# Dynein heavy chain, putative (PF3D7_0718000), Plasmodium falciparum

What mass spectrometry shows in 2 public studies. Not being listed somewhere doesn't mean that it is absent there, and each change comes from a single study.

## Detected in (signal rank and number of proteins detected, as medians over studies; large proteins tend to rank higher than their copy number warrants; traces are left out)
• cultured cells: no. 1100 of 4200 (1 study)
• stage V gametocytes: no. 1600 of 2300 (1 study)
• gametocytes: no. 2400 of 4300 (1 study)

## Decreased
• GID2 knockout vs wild type, in Plasmodium falciparum parasites in cultured human red blood cells, whole cell lysate: 1.9x (n=5)
• DPL deletion vs wild type, day 6, in Plasmodium falciparum IGP2 gametocytes in cultured human red blood cells: 5x (n=4)
• DPL deletion vs wild type, day 9, in Plasmodium falciparum IGP2 gametocytes in cultured human red blood cells: 9.2x (n=4)
• DPL deletion vs wild type, day 12, in Plasmodium falciparum IGP2 gametocytes in cultured human red blood cells: 10x (n=4)